RPL13D (Large ribosomal subunit protein eL13x), Arabidopsis thaliana [Q9FF90]

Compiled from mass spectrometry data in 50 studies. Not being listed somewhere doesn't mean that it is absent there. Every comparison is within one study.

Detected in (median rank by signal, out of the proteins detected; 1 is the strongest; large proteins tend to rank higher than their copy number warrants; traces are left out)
mature pollen | no. 180 of 3700 (1 study)
embryo | no. 160 of 1900 (1 study)
whole plant | no. 1200 of 4600 (5 studies, 250 to 2000)
shoot | no. 1100 of 4100 (4 studies, 280 to 4300)
rosette | no. 1300 of 3800 (3 studies, 1100 to 2000)
seedling | no. 1400 of 4000 (17 studies, middle half 1100 to 1900)
leaf | no. 1300 of 3200 (6 studies, 870 to 2400)
cell suspension culture | no. 1800 of 4800 (1 study)
cultured cells | no. 1700 of 3100 (2 studies, 1000 to 2300)
dry seed | no. 1900 of 2800 (1 study)
root | no. 2900 of 6600 (5 studies, 270 to 3400)
seed | no. 3400 of 7800 (1 study)

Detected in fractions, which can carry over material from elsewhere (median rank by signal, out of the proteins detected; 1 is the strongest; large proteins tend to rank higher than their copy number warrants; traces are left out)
seed, monosomes | no. 170 of 6300 (1 study)
root, plasma membrane | no. 550 of 4800 (1 study)
leaf, membranes | no. 630 of 2600 (1 study)
seed, polysomes | no. 990 of 5300 (1 study)

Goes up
phosphite vs phosphate-starved, in Arabidopsis thaliana suspension cell cultures: 1.7x (n=4)
48 h vs 26 h after imbibition, in seeds of Arabidopsis thaliana Col-0: 4.6x (n=3)
gun1-101 clpc1 double mutant (20 days) vs wild type (11 days), in seedlings of Arabidopsis thaliana Col-0: 1.7x (n=3)
bpg2-2 mutant vs wild type, in 3-day-old Arabidopsis thaliana seedlings: 1.8x (n=3)
heterozygous uS10c deletion vs wild type, in 3-day-old Arabidopsis thaliana seedlings: 1.9x (n=3)
bpg2 mutant with heterozygous uS10c deletion vs wild type, in 3-day-old Arabidopsis thaliana seedlings: 1.6x (n=3)
carbon starvation vs control with carbon, in Arabidopsis thaliana Col-0 plants: 1.7x (n=4)
carbon starvation vs control with carbon, in atg8 nine-gene mutant, in Arabidopsis thaliana plants: 1.5x (n=4)

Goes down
phosphate vs phosphite, in Arabidopsis thaliana suspension cell cultures: 1.6x (n=4)
Cvi-0 vs Col-0, imbibed seeds, monosomal fraction, in seeds of Arabidopsis thaliana accession Cvi-0 vs seeds of Arabidopsis thaliana accession Col-0: 6.4x (n=3)
150 mM NaCl for 2 days vs untreated, in Col-0, in seedlings of Arabidopsis thaliana Col-0: 3.8x (n=3)

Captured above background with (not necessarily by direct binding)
SPL-GFP anti-GFP pull-down vs input, in anti-GFP pull-downs from nuclear extracts of induced inflorescences of Arabidopsis thaliana pSPL:SPL-GFP pAP1:AP1-GR ap1 cal plants at 9 days after induction vs nuclear extracts of induced inflorescences of Arabidopsis thaliana pSPL:SPL-GFP pAP1:AP1-GR ap1 cal plants at 9 days after induction: 3.6x (n=4)
RPL18 pull-down vs Col-0 control, in immunoprecipitates from total extracts of Arabidopsis thaliana seedlings: quantified only in RPL18 IP (n=2)
RPL18 pull-down vs Col-0 control, in immunoprecipitates from mitochondria-enriched fractions of Arabidopsis thaliana seedlings: quantified only in RPL18 IP (n=2)
ERC1-TurboID pull-down vs TurboID alone, in streptavidin pull-downs of biotinylated proteins from Arabidopsis thaliana seedlings expressing TurboID: 2.5x (n=3)
TurboID-ROP6 pull-down vs TurboID-YFP alone, both IAA-treated, in streptavidin pull-downs from 7-day-old Arabidopsis thaliana seedlings expressing TurboID-Venus-ROP6 vs streptavidin pull-downs from 7-day-old Arabidopsis thaliana seedlings expressing TurboID-YFP: 3.4x (n=3)